## APOB – Apolipoprotein B, Bos taurus [E1BNR0]

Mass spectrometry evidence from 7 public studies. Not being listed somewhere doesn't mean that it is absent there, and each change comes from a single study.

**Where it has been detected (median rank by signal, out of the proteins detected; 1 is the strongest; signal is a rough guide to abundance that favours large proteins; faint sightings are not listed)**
  blood plasma — rank 99 of 180 (1 study)
  corpus luteum — rank 390 of 1700 (1 study)
  testis — rank 2400 of 4400 (1 study)

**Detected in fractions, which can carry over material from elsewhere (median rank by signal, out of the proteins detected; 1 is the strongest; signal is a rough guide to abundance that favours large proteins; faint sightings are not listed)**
  blood serum, filter-retained particles — rank 15 of 1100 (1 study)
  uterine fluid, extracellular vesicles — rank 170 of 1600 (2 studies, 19 to 320)

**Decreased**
  7 days after calving vs 49 days before calving, over-conditioned, in blood plasma of multiparous Holstein cows: 1.4x (n=5)